Streptomyces coelicolor glpF (Probable glycerol uptake facilitator protein)

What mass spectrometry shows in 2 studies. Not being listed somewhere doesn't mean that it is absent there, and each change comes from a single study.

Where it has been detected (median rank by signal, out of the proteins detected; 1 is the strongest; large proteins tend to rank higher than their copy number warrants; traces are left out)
* cultured cells [no. 670 of 1900 (2 studies, 630 to 720)]

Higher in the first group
* strain 2H1I vs wild type — Streptomyces coelicolor colonies grown on SFM agar — 1.9x (n=3)
* strain 9H1A vs wild type — Streptomyces coelicolor colonies grown on SFM agar — 3x (n=3)